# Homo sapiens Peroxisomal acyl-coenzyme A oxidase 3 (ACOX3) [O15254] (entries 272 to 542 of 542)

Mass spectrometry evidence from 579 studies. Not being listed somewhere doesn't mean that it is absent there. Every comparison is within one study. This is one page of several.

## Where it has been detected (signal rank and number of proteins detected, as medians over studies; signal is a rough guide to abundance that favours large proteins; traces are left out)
• induced neurons [#3800 of 7600 (3 studies, 3800 to 4700)]
• HL-60 cells [#3400 of 5800 (2 studies, 2700 to 4000)]
• HAP1 cells [#4100 of 8500 (2 studies, 3700 to 4500)]
• RD cells [#3900 of 7700 (2 studies, 2300 to 5500)]
• prostate cancer cells [#4400 of 9600 (1 study)]
• Huh7 cells (Homo sapiens with Severe acute respiratory syndrome coronavirus 2) [#3900 of 7600 (1 study)]
• CD4+ CAR-T cells [#3200 of 5100 (1 study)]
• Calu-3 cells [#3900 of 7400 (2 studies, 3800 to 3900)]
• interventricular septum [#3300 of 5400 (1 study)]
• JJN-3 cells [#4100 of 8400 (1 study)]
• occipital artery [#2900 of 4200 (1 study)]
• A431 cells [#3000 of 4400 (1 study)]
• T47D cells [#3600 of 6200 (2 studies, 3100 to 4000)]
• colorectal tumor [#4100 of 8000 (2 studies, 3800 to 4400)]
• myocardium [#3500 of 6000 (1 study)]
• SW480 cells [#4100 of 7900 (1 study)]
• SUM159PT cells [#3700 of 6400 (3 studies, 1800 to 4100)]
• perirhinal cortex [#3200 of 4900 (1 study)]
• head and neck squamous cell carcinoma tumor [#4400 of 9200 (1 study)]
• LM2 cells [#4000 of 7400 (1 study)]
• transplanted colon organoids [#3800 of 6700 (1 study)]
• soleus muscle [#3500 of 5800 (1 study)]
• iPSC-derived microglia [#3800 of 6700 (2 studies, 3000 to 4600)]
• LGG275 astrocytoma cells [#3400 of 5300 (1 study)]
• pelvis bone marrow [#3500 of 5500 (1 study)]
• A375 cells [#3900 of 7100 (6 studies, 2000 to 4800)]
• BJ-5ta cells [#3800 of 6400 (1 study)]
• SNU-387 cells [#3700 of 6300 (2 studies, 2300 to 5200)]
• embryonic stem cells [#4500 of 9000 (3 studies, 1700 to 6000)]
• SKOV3-IP1 cells [#3700 of 6300 (1 study)]
• renal proximal tubular epithelial cells (Homo sapiens with BK polyomavirus) [#4100 of 7500 (1 study)]
• A375R cells [#3500 of 5600 (1 study)]
• thoracic aorta [#3900 of 6800 (1 study)]
• HEK293 cells [#4100 of 7500 (5 studies, 1000 to 6900)]
• renal proximal tubular epithelial cells [#4100 of 7500 (1 study)]
• metastatic pancreatic ductal adenocarcinoma tumor [#4000 of 7000 (1 study)]
• brain microvascular endothelial cells [#3800 of 6500 (2 studies, 3400 to 4200)]
• urothelial cells (Homo sapiens with BK polyomavirus) [#4100 of 7500 (1 study)]
• SW620 cells [#4200 of 7900 (1 study)]
• urothelial cells [#4100 of 7500 (1 study)]
• LX-2 cells [#4100 of 7300 (2 studies, 3300 to 4800)]
• LNCaP AI cells [#3900 of 6700 (1 study)]
• cancer cell lines [#3900 of 6600 (1 study)]
• 22Rv1 cells [#3800 of 6300 (2 studies, 2700 to 4900)]
• memory T cells [#3600 of 5500 (1 study)]
• HCT116 cells [#4300 of 7900 (8 studies, middle half 3900 to 4700)]
• tumor [#3800 of 6200 (1 study)]
• JeKo-1 cells [#3600 of 5500 (1 study)]
• Caco-2 cells (Homo sapiens with Severe acute respiratory syndrome coronavirus 2) [#3900 of 6300 (2 studies, 3300 to 4400)]
• naive T cells [#3600 of 5400 (1 study)]
• H441 cells [#4200 of 7600 (3 studies, 1700 to 4300)]
• PSN1 cells [#4600 of 8900 (1 study)]
• HCCLM3 cells [#3700 of 5800 (1 study)]
• AGS cells [#3600 of 5300 (3 studies, 3500 to 4000)]
• SIG-M5 cells [#3800 of 5800 (1 study)]
• MOLM-13 cells [#4300 of 7600 (2 studies, 3900 to 4800)]
• jejunal enteroids [#4100 of 6700 (1 study)]
• NCI-H292 cells [#3800 of 6000 (1 study)]
• pancreatic neuroendocrine neoplasm [#4200 of 7000 (1 study)]
• GP2d cells [#4100 of 6700 (1 study)]
• MV4-11 cells [#4200 of 7000 (4 studies, 3000 to 5000)]
• Mono-Mac-6 cells [#3900 of 6000 (1 study)]
• DKFZ-BT66 cells [#3800 of 5700 (1 study)]
• Kasumi-1 cells [#3900 of 5900 (1 study)]
• colorectal adenoma [#4000 of 6300 (2 studies, 3500 to 4500)]
• GSC456 glioblastoma stem cells [#4200 of 7000 (1 study)]
• SH-SY5Y cells [#4700 of 8900 (6 studies, 4500 to 6100)]
• temporal cortex [#3700 of 5300 (1 study)]
• colon [#3800 of 5600 (2 studies, 3000 to 4600)]
• AC16 cells [#4100 of 6500 (2 studies, 4000 to 4100)]
• MM6 cells [#3900 of 5900 (1 study)]
• SW1463 cells [#4700 of 8600 (1 study)]
• Caco-2 cells [#4400 of 7400 (1 study)]
• synovial membrane [#4300 of 7000 (1 study)]
• Ewing sarcoma cells [#4400 of 7300 (1 study)]
• HPAC cells [#4000 of 6100 (1 study)]
• skin fibroblasts [#3900 of 5700 (3 studies, 1700 to 5700)]
• skin tumor [#4200 of 6500 (1 study)]
• fibroblasts (Homo sapiens with human cytomegalovirus) [#4200 of 6600 (1 study)]
• KM12C cells [#4300 of 6800 (1 study)]
• BT-474 cells [#4000 of 6100 (3 studies, 1200 to 4400)]
• A673 cells [#4100 of 6300 (1 study)]
• BT-549 cells [#4400 of 7200 (2 studies, 3800 to 5100)]
• Jurkat cells [#4600 of 7600 (6 studies, 2600 to 5100)]
• BLM cells [#4600 of 7700 (1 study)]
• breast [#4300 of 6600 (2 studies, 3900 to 4600)]
• Flp-In 293 cells [#4600 of 7700 (1 study)]
• leukemic stem/progenitor cells [#4700 of 7800 (1 study)]
• LP-1 cells [#4800 of 8100 (1 study)]
• cultured cancer cells [#4800 of 8300 (1 study)]
• SKM-1 cells [#4100 of 6000 (1 study)]
• OCI-AML5 cells [#4100 of 5900 (1 study)]
• colorectal cancer organoids [#4200 of 6200 (1 study)]
• IMR-90 cells [#4600 of 7500 (1 study)]
• OCI-AML2 cells [#4200 of 6100 (1 study)]
• 293T cells [#4700 of 7600 (1 study)]
• 293T cells (Homo sapiens with Severe acute respiratory syndrome coronavirus 2) [#4700 of 7600 (1 study)]
• HEK293T cells [#4900 of 8100 (7 studies, 4600 to 6800)]
• AsPC-1 cells [#4500 of 6700 (1 study)]
• A-498 cells [#4700 of 7400 (1 study)]
• osteosarcoma cells [#4600 of 7100 (1 study)]
• MEG-01 cells [#4800 of 7400 (1 study)]
• iPSC-derived retinal pigment epithelium [#4800 of 7600 (1 study)]
• DLD-1 cells [#5300 of 8900 (3 studies, 1300 to 5400)]
• retinal pigment epithelium [#4700 of 7100 (1 study)]
• LS180 cells [#5900 of 11000 (1 study)]
• HaCaT cells [#5300 of 9000 (2 studies, 5300 to 5400)]
• osteoblasts [#4800 of 7100 (1 study)]
• lymphoma cell lines [#5400 of 9100 (1 study)]
• articular chondrocytes [#4900 of 7200 (1 study)]
• CD34+ hematopoietic stem/progenitor cells [#4800 of 7000 (1 study)]
• mobilized peripheral blood CD34+ cells [#5300 of 8300 (1 study)]
• glioma stem cells [#5300 of 8500 (2 studies, 3900 to 6800)]
• T-ALL cells [#5000 of 7500 (1 study)]
• NALM-6 cells [#5300 of 8100 (1 study)]
• SK-MEL-2 cells [#5300 of 8000 (1 study)]
• induced pluripotent stem cells [#5300 of 7900 (7 studies, 3900 to 6700)]
• LS1034 cells [#5500 of 7900 (1 study)]
• mammary xenograft tumor (Homo sapiens with Mus musculus) [#5600 of 8100 (1 study)]
• SK-MEL-28 cells [#6600 of 11000 (1 study)]
• embryoid bodies [#6500 of 9500 (1 study)]
• Merkel cell carcinoma xenograft tumor (Homo sapiens with Mus musculus) [#7200 of 11000 (1 study)]

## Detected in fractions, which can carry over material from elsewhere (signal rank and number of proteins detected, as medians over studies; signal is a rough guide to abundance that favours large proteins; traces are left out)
• angular gyrus, sarkosyl-insoluble fraction [#180 of 7500 (1 study)]
• cerebral cortex, sarkosyl-insoluble fraction [#240 of 1800 (1 study)]
• retinal pigment epithelium, mitochondria-enriched fraction [#400 of 4100 (1 study)]
• cingulate gyrus, sarkosyl-insoluble fraction [#290 of 1100 (1 study)]
• HepG2 cells, mitochondria [#430 of 1700 (1 study)]
• glioblastoma cells, mitochondria-associated membranes [#1200 of 7500 (1 study)]
• N/TERT keratinocytes, cell surface [#760 of 2800 (1 study)]

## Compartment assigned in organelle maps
• peroxisome [U2OS cells, Flp-In 293 cells, MRC-5 cells, fibroblasts, liver, HEK293 cells, SGBS adipocytes, THP-1 cells, iNeurons, iPSC-CMs, CFBE41o- cells]

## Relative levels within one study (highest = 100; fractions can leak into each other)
• pleura cancer cell lines 100, thyroid cancer cells 92, kidney cancer cell lines 86, breast cancer cell lines 78, down to bone cancer cell lines 34
• HCC1419 cells 100, MCF7 cells 39, MDA-MB-157 cells 27, HCC38 cells 24, down to HCC1143 cells 15
• HCC2157 cells 100, MDA-MB-231 cells 69, MDA-MB-468 cells 64, HCC1599 cells 64, down to HCC1937 cells 38
• hepatocytes 100, hepatic stellate cells 81, Kupffer cells 48, liver sinusoidal endothelial cells 12
• HL-60 cells 100, MOLM-13 cells 44, Mono-Mac-6 cells 44, MM6 cells 44, down to NB4 cells 14
• SK-MEL-1 cells 100, A375 cells 94, SH-4 cells 65, G-361 cells 38, down to RPMI-7951 cells 36
• CCRF-SB cells 100, Kasumi-10 cells 91, NALL-1 cells 86, ALL-PO cells 77, down to COG-LL-394h cells 18
• TT cells 100, COR-L24 cells 44, SU.86.86 cells 34, KYSE-270 cells 30
• iPSC-derived endothelial cells 100, HUVEC 69, induced pluripotent stem cells 21
• RPE1 cells 100, U2OS cells 58, HCT116 cells 51, HEK293T cells 42
• Hep3B cells 100, HepG2 cells 82, PLC/PRF/5 cells 70, SNU-182 cells 66, down to HuH-1 cells 3
• MCF7 cells 100, Jurkat cells 70, BLM cells 52, SK-MEL-2 cells 37, down to K562 cells 16
• PANC-1 cells 100, HPAC cells 48, AsPC-1 cells 39, Panc 10.05 cells 32, down to SW1990 cells 2
• RKO cells 100, LNCaP cells 98, U2OS cells 94, Jurkat cells 84, down to HEK293 cells 5
• NOMO-1 cells 100, K562 cells 27, MOLM-16 cells 8
• fractions of MDA-MB-231 cells: motile vesicles 100, blebbisomes 49, large extracellular vesicles 49, small extracellular vesicles 22

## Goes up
• 6 Gy irradiation (48 h) vs untreated, in PBRM1 knockout cells [human 1BR3-hTERT immortalized fibroblasts]: 1.6× (n=2)
• gefitinib (48 h) vs untreated, both with control siRNA [human A431 epidermoid carcinoma cells]: 1.4× (n=3)
• MDM2 knockout vs non-targeting control, both infected with SARS-CoV-2 [human A549 lung adenocarcinoma cells expressing ACE2 and H2B-mRFP, infected with SARS-CoV-2]: 1.5× (n=4)
• triple-negative breast tumor vs matched adjacent non-tumor tissue [surgically resected breast tissue from patients with triple-negative breast cancer]: 2.4× (n=9)
• SARS-CoV infection vs mock, both vehicle-treated [primary normal human bronchial epithelial cells (NHBE) grown in culture]: 1.8× (n=6)
• SARS-CoV-2 infection vs mock, both vehicle-treated [primary normal human bronchial epithelial cells (NHBE) grown in culture]: 1.7× (n=6)
• development group (neonates and infants) vs children and adults [brain microvessels isolated from post-mortem human cortex]: 2.4× (n=10)
• 96 h after BCR stimulation vs before stimulation [primary chronic lymphocytic leukemia B cells from peripheral blood of patients, cultured ex vivo]: 1.8× (n=6)
• cortical organoids (IDMA medium) vs undifferentiated iPSCs [10-week cortical organoids differentiated from human induced pluripotent stem cells vs human induced pluripotent stem cells (UCLiOO017-A-1 line)]: 2.8× (n=3)
• STM METTL3 inhibitor vs DMSO [cultured human cells]: 1.3× (n=4)
• embryoid bodies vs iPSCs [embryoid bodies differentiated from human hi12 iPSCs vs human hi12 induced pluripotent stem cells]: 1.7× (n=3)
• embryoid body differentiation vs undifferentiated stem cells [embryoid bodies differentiated from human HS980 embryonic stem cells vs human HS980 embryonic stem cells]: 1.3× (n=3)
• toxic epidermal necrolysis vs healthy skin [pan-cytokeratin-positive keratinocytes laser-microdissected from FFPE skin biopsies of people]: quantified only in TEN (n=5)
• TGFB1 (10 ng/mL, 48 h) vs untreated [human HCCLM3 hepatocellular carcinoma cells]: 2× (n=3)
• DMAC1 knockout vs wild type [human HEK293T cells]: 1.8× (n=3)
• CD44 siRNA knockdown vs control [human Hs578T breast cancer cells]: 1.3× (n=3)
• PSTK knockout vs wild type [human HT-1080 cells]: 1.8× (n=5)
• PSTK knockout vs wild type, both treated with BSO [human HT-1080 cells]: 1.7× (n=5)
• MERS-CoV infection (24 h) vs mock [human Huh7 hepatoma cells]: 2.2× (n=3)
• Zika virus infection vs mock, in empty-vector control cells [human Huh7.5 hepatoma cells transduced with lentivirus]: 2.8× (n=4)
• dengue virus 2 infection vs mock, in empty-vector control cells [human Huh7.5 hepatoma cells transduced with lentivirus]: 2.6× (n=5)
• replicative senescent vs proliferative cells [human IMR90 lung fibroblasts]: 1.6× (n=4)
• induced hepatocytes vs iPSCs, both control [induced hepatocytes differentiated from human iPSCs in culture vs human induced pluripotent stem cells]: 4.7× (n=5)
• Ngn2-induced neurons (18 days) vs hiPSCs [human hiPSC-derived Ngn2-induced neurons vs human hiPSCs]: 8× (n=2)
• day 1 vs day 0 of neuronal differentiation [H9 human embryonic stem cells differentiating into induced neurons by NGN2 induction]: 1.9× (n=2)
• day 2 vs day 0 of neuronal differentiation [H9 human embryonic stem cells differentiating into induced neurons by NGN2 induction]: 2.5× (n=2)
• day 4 vs day 0 of neuronal differentiation [H9 human embryonic stem cells differentiating into induced neurons by NGN2 induction]: 1.8× (n=2)
• day 6 vs day 0 of neuronal differentiation [H9 human embryonic stem cells differentiating into induced neurons by NGN2 induction]: 1.8× (n=2); this study has 4 more such comparisons
• ATG12 knockout vs wild type [human H9 embryonic stem cell-derived induced neurons at day 20 of differentiation]: 1.5× (n=4)
• day 7 of neuronal induction vs undifferentiated iPSCs [human iPSC-derived cells carrying doxycycline-inducible NGN2, cultured feeder-free]: 2× (n=3)
• day 14 of neuronal induction vs undifferentiated iPSCs [human iPSC-derived cells carrying doxycycline-inducible NGN2, cultured feeder-free]: 2.3× (n=3)
• pro-fibrotic conditions (no bFGF, higher seeding density) vs control (bFGF) [decellularized extracellular matrix deposited by iPSC-derived cardiac fibroblasts]: 3.7× (n=3)
• day 60 vs day 5 of maturation, cTnC D65A mutant [human iPSC-derived cardiomyocytes]: 3× (n=3)
• iPSC-derived endothelial cells (day 21) vs undifferentiated iPSCs [human iPSC-derived endothelial cells vs human induced pluripotent stem cells]: 4.8× (n=3)
• day 17 of differentiation vs day 0 [human induced pluripotent stem cells differentiated into keratinocytes in culture]: 3.5× (n=5)
• day 3 of neuronal differentiation vs undifferentiated iPSCs [human KOLF2.1J iPSCs differentiated into neurons in culture]: 1.8× (n=5)
• day 7 of neuronal differentiation vs undifferentiated iPSCs [human KOLF2.1J iPSCs differentiated into neurons in culture]: 2× (n=5)
• day 10 of neuronal differentiation vs undifferentiated iPSCs [human KOLF2.1J iPSCs differentiated into neurons in culture]: 2× (n=5)
• day 14 of neuronal differentiation vs undifferentiated iPSCs [human KOLF2.1J iPSCs differentiated into neurons in culture]: 1.8× (n=5); this study has 2 more such comparisons
• day 5 vs day 0 of doxycycline-induced NGN3 differentiation [human NGN3-inducible iPSC-derived neurons (NGN3m line) differentiated in culture]: 2.6× (n=3)
• day 5 vs day 3 of doxycycline-induced NGN3 differentiation [human NGN3-inducible iPSC-derived neurons (NGN3m line) differentiated in culture]: 2.5× (n=3)
• day 4 of differentiation vs day 0 iPSCs [human Ff-I01 iPSCs differentiated into hepatocyte-like cells in 2D culture]: 18× (n=2)
• day 7 of differentiation vs day 0 iPSCs [human Ff-I01 iPSCs differentiated into hepatocyte-like cells in 2D culture]: 23× (n=3)
• day 9 of differentiation vs day 0 iPSCs [human Ff-I01 iPSCs differentiated into hepatocyte-like cells in 2D culture]: 9× (n=3)
• day 11 of differentiation vs day 0 iPSCs [human Ff-I01 iPSCs differentiated into hepatocyte-like cells in 2D culture]: 6.7× (n=3); this study has 3 more such comparisons
• apical-out suspension culture vs Matrigel culture, both in differentiation medium for 6 days [human jejunal enteroids derived from adult stem cells]: 1.9× (n=4)
• chronic BRAF-inhibitor resistant vs parental, both DMSO-treated [human K029A melanoma cells]: 1.6× (n=3)
• TGF-β for 48 h (samples labelled tgfb_1ug) vs untreated [primary human kidney proximal tubular epithelial cells (hTECs) expanded in culture]: 1.4× (n=3)
• TGF-β for 48 h (samples labelled tgfb_2ug) vs untreated [primary human kidney proximal tubular epithelial cells (hTECs) expanded in culture]: 1.4× (n=3)
• differentiation day 3 (72 h) vs proliferating myoblasts (day -1) [immortalized human KM155C25 skeletal muscle satellite cells]: 1.4× (n=3)
• differentiation day 4 (96 h) vs proliferating myoblasts (day -1) [immortalized human KM155C25 skeletal muscle satellite cells]: 1.5× (n=3)
• severe alcohol-related hepatitis vs healthy liver [RIPA-soluble protein fraction of human liver tissue]: 1.7× (n=11)
• LNCaP prostate cancer cells vs benign RWPE-1 cells, both in MEM [human LNCaP prostate cancer cells vs human RWPE-1 benign prostate epithelial cells]: 1.9× (n=3)
• 10 nM R1881 vs ethanol vehicle [human LNCaP cells grown in charcoal-stripped serum medium]: 2.6× (n=3)
• compound T (48 h) vs DMSO [human LNCaP cells]: 1.6× (n=3)
• day 15 of differentiation vs day 0, wild type [human LUHMES cells differentiated towards neurons in culture]: 8× (n=3)
• CL1-5 cell line vs CL1-0 cell line [membrane proteins from human lung adenocarcinoma cell lines]: 1.8× (n=3)
• TGF-β1 vs untreated [conditioned medium of human LX-2 hepatic stellate cell line]: 2.4× (n=4)
• M1 macrophages vs monocytes [monocyte-derived myeloid cells from healthy human blood donors vs monocytes from healthy human blood donors]: 1.7× (n=3)
• TGF-β1 (10 days) vs untreated [human MCF10A cells]: 1.6× (n=2)
• co-culture with neural progenitor cells vs spheroids alone [human MCF-7 breast cancer cells FACS-sorted from 3D spheroids]: 1.5× (n=4)
• STARD7 shRNA knockdown vs control shRNA [human MCF7 breast cancer cells]: 2.4× (n=3)
• long-term estrogen-deprived (LTED) vs parental, both serum-starved and unstimulated [human MCF7 breast cancer cells]: 1.6× (n=3)
• long-term estrogen-deprived (LTED) cells in their own estrogen-free medium vs parental cells in normal medium [human MCF7 breast cancer cells]: 2.2× (n=3)
• long-term estrogen deprivation vs parental regular medium [human MCF7 breast cancer cells]: 2× (n=3)
• palbociclib (7 days) vs DMSO, in serum-containing medium [human MDA-MB-231 breast cancer cells]: 1.8× (n=2)
• palbociclib (7 days) vs DMSO, serum-free medium for the last 24 h [human MDA-MB-231 breast cancer cells]: 1.8× (n=3)
• RMC-7977 (168 h) vs DMSO [human PANC-1 pancreatic cancer cells]: 1.8× (n=3)
• ZNF217 knockout vs wild type [human RC-K8 lymphoma cell clones]: 1.5× (n=4)
• day 3 vs day 0 of neuronal induction, 2D culture [human ReNcell neural stem cells differentiated into neurons]: 1.5× (n=2)
• day 8 vs day 0 of neuronal induction, 2D culture [human ReNcell neural stem cells differentiated into neurons]: 2.1× (n=2)
• day 18 vs day 0 of neuronal induction, 2D culture [human ReNcell neural stem cells differentiated into neurons]: 2.5× (n=2)
• day 3 vs day 0 of neuronal induction, 3D culture [human ReNcell neural stem cells differentiated into neurons]: 1.6× (n=2); this study has 2 more such comparisons
• palbociclib 6 days vs 2 days [human RPE1 cells arrested in G1 with palbociclib]: 1.4× (n=3)
• differentiation for 10 days vs undifferentiated, wild type [human SH-SY5Y neuroblastoma cells]: 2.3× (n=3)
• MVA infection (12 h) vs mock-infected (12 h) [PMA-differentiated human THP-1 macrophages]: 1.5× (n=2)
• MVA infection with cytosine arabinoside (12 h) vs mock-infected (12 h) [PMA-differentiated human THP-1 macrophages]: 1.4× (n=2)
• PMA-differentiated M0 macrophages vs undifferentiated THP-1 monocytes [PMA-differentiated human THP-1 macrophages vs human THP-1 cells]: 2.1× (n=3)
• 2% DMSO vs N2B27 medium without DMSO [human naive pluripotent stem cells differentiated in 2D culture toward trophectoderm]: 2×
• TBXT-inhibiting DARPin D4 vs control DARPin E3_5, both with non-targeting sgRNA [human UM-Chor1 chordoma cells expressing Cas9]: 1.6× (n=3)
• TBXT-inhibiting DARPin D4 vs control DARPin E3_5, both with IGFBP3 knockout [human UM-Chor1 chordoma cells expressing Cas9]: 1.5× (n=3)

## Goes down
• gemcitabine (20 nM, 24 h) vs untreated [human A375 melanoma cells]: 1.5× (n=3)
• SARS-CoV-2 infection vs mock [primary human brain astrocytes cultured from healthy cortical tissue]: 1.8× (n=3)
• HIV-1 and SARS-CoV-2 co-infection vs mock [primary human brain astrocytes cultured from healthy cortical tissue]: 1.9× (n=3)
• 3D culture vs 2D culture [human C3A hepatocellular carcinoma cells]: 1.6× (n=3)
• 30 days of differentiation vs undifferentiated stem cells [human neocortex-derived neuroepithelial stem cell cultures]: 2.6× (n=3)
• 60 days of differentiation vs undifferentiated stem cells [human neocortex-derived neuroepithelial stem cell cultures]: 2.7× (n=3)
• 90 days of differentiation vs undifferentiated stem cells [human neocortex-derived neuroepithelial stem cell cultures]: 2.8× (n=3)
• embryoid body differentiation vs undifferentiated stem cells [embryoid bodies differentiated from human H9 embryonic stem cells vs human H9 embryonic stem cells]: 1.4× (n=3)
• AOX expression in COX6B1 knockout vs COX6B1 knockout [human HEK293 cells]: 1.7× (n=3)
• PNPLA3-I148M vs wild-type PNPLA3 [human Hep3B hepatoma cells with endogenous PNPLA3 (HiBiT-tagged)]: 1.8× (n=8)
• PNPLA3-I148M vs wild-type PNPLA3, both treated with oleic acid for 16 h [human Hep3B hepatoma cells with endogenous PNPLA3 (HiBiT-tagged)]: 1.8× (n=8)
• 25 µM mitragynine (24 h) vs DMSO vehicle [human HT-29 colorectal adenocarcinoma cells]: quantified only in vehicle control (n=5)
• iPSC 201B7 vs parental dermal fibroblasts [human induced pluripotent stem cells 201B7 vs human dermal fibroblasts HDF1388 in culture]: 3.8× (n=3)
• Crohn's disease vs healthy control [intestinal biopsies (ileum or colon) from newly diagnosed, treatment-naive patients and healthy controls]: 2.3× (n=67)
• lymphocyte-rich hepatocellular carcinoma vs adjacent normal tissue [formalin-fixed paraffin-embedded liver tissue from patients with hepatocellular carcinoma]: 1.6× (n=13)
• large cell neuroendocrine carcinoma vs adenocarcinoma [early-stage non-small cell lung cancer tumours]: 1.5× (n=10)
• transformed M1B26 cells vs MCF10A cells [FACS-sorted green-labelled human M1B26 cells (transformed MCF10A derivative) vs FACS-sorted red-labelled human MCF10A breast epithelial cells]: 1.6× (n=5)
• doxycycline-induced expanded PABPN1 (Ala16) vs vehicle [soluble nuclear fraction of human MB135 myoblasts with inducible PABPN1 Ala16]: 6.1× (n=3)
• wild-type COX4I1 cDNA vs empty vector [mitochondria isolated from COX4I1-knockout human MOLM-13 leukemia cells]: 1.5× (n=3)
• IGF1 supplementation vs none, day 3 of differentiation [primary human myotubes differentiated in culture from skeletal muscle myoblasts in serum-free medium]: 2.2× (n=4)
• IGF1 supplementation vs none, day 5 of differentiation [primary human myotubes differentiated in culture from skeletal muscle myoblasts in serum-free medium]: 2.7× (n=4)
• IGF1 supplementation vs none, day 7 of differentiation [primary human myotubes differentiated in culture from skeletal muscle myoblasts in serum-free medium]: 3.3× (n=4)
• IGF1 supplementation vs none, day 8 of differentiation [primary human myotubes differentiated in culture from skeletal muscle myoblasts in serum-free medium]: 4.1× (n=4); this study has 3 more such comparisons
• signet ring carcinoma cells vs non-cancerous epithelial cells [laser-microdissected cells from formalin-fixed prostate tissue of a patient with signet ring cell carcinoma]: 2.6× (n=3)

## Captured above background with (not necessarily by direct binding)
• FLAG-TRAF7 WD40 pull-down vs empty FLAG vector, with Tri1 1-128-Strep co-expressed [anti-FLAG pull-downs from human HEK293T cells co-expressing Tri1 residues 1-128-Strep]: quantified only in WD40 bait, Tri1 1-128 (n=3)
• AFG3L2-His pull-down vs cells without His-tagged bait [anti-His pull-downs from human HEK293T Flp-In T-REx cells after DSP cross-linking and digitonin lysis]: 2.4× (n=4)
• AFG3L2 E408Q-His pull-down vs cells without His-tagged bait [anti-His pull-downs from human HEK293T Flp-In T-REx cells after DSP cross-linking and digitonin lysis]: 3.1× (n=4)

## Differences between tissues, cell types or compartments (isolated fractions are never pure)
• blood outgrowth endothelial cells vs umbilical vein endothelial cells, both untreated [Homo sapiens]: 1.5× higher (n=3)
• density fraction 7 (mitochondria-enriched EVs) vs fraction 4 (endo-lysosomal-enriched EVs) [extracellular vesicles isolated by density gradient from postmortem brain tissue of individuals with Alzheimer's disease]: 3.3× higher (n=8)
• density fraction 8 vs fraction 1 [extracellular vesicles isolated by density gradient from postmortem brain tissue of individuals with Alzheimer's disease]: 6.1× higher (n=5)
• milk fat globule membrane fraction vs intact milk fat globules [washed milk fat globules from human breast milk]: 2.6× higher (n=12)
• cancer-associated fibroblasts vs cancer cell lines [Homo sapiens]: 3.7× higher (n=3)
• membrane/organelle fraction vs cytosol, resting cells [Homo sapiens CD4+ T cells]: 4.2× higher (n=3)
• isolated cerebral vessels vs bulk cortical tissue [cortical brain tissue of healthy adult humans]: 2.1× higher (n=4)
• immortalized HCMEC/D3 cells vs primary HBMVEC [Homo sapiens]: 2.2× lower (n=3)
• HepG2 cells vs PH5CH hepatocytes [Homo sapiens]: 2.1× higher (n=3)
• HUVECs vs iPSCs [Homo sapiens]: 3.1× higher (n=3)
• 100,000 g pellet vs 10,000 g pellet [extracellular vesicles from conditioned medium of human Jurkat cells]: quantified only in 100K pellet (n=3)
• liver sinusoidal endothelial cells vs hepatocytes [Homo sapiens]: 8.1× lower (n=3)
• MCF-7 vs HEK293 cells [Homo sapiens]: 12× higher (n=3)
• MoVes vs small EVs [extracellular vesicles from human MDA-MB-231 breast cancer cells]: 4.6× higher (n=3)
• fibroblast-like synoviocytes vs mesenchymal stromal cells [Homo sapiens]: 1.8× lower (n=5)

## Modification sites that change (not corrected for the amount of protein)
• Y286 phosphotyrosine (O15254): CRP-XL (10 µg/ml, 5 min) vs resting [washed blood platelets from healthy adult volunteers]: 2× lower (n=5)